Danio rerio sv2a Synaptic vesicle glycoprotein 2A

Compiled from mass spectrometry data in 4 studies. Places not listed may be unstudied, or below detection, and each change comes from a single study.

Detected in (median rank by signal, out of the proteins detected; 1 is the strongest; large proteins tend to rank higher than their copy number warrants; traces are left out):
telencephalon — rank 82 of 700 (1 study)
tectum and habenula — rank 170 of 720 (1 study)
medulla oblongata — rank 250 of 580 (1 study)
larva — rank 900 of 6000 (1 study)
embryo — rank 1600 of 7700 (1 study)
eye — rank 1200 of 2700 (1 study)

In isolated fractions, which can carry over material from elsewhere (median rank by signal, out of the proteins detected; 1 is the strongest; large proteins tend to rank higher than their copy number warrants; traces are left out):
retina photoreceptors, outer segments — rank 250 of 1000 (1 study)

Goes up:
bbs1 knockout vs wild type — whole eyes of adult zebrafish — 1.9-fold (n=4)